Title: LD21102p (Ugt35A1), Drosophila melanogaster

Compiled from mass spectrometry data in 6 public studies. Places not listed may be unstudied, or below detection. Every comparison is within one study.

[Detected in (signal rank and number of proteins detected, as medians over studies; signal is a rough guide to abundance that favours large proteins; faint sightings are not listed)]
  midgut  no. 660 of 1400 (1 study)
  larva  no. 2100 of 5100 (2 studies, 1000 to 3100)
  prepupa  no. 2800 of 6900 (1 study)
  S2R+ cells  no. 2200 of 4200 (1 study)

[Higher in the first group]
  dissected guts of adult male Drosophila melanogaster | P. entomophila infection (6 h) vs uninfected | 1.7-fold (n=5)
  dissected guts of adult female Drosophila melanogaster | P. entomophila infection (16 h) vs uninfected | 2.1-fold (n=5)

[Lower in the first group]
  indirect flight muscles of adult Drosophila melanogaster | salm knockdown vs wild type | 2-fold (n=2)
  Drosophila S2R+ cells | Fl(2)d knockdown vs lacZ control knockdown | 1.9-fold (n=4)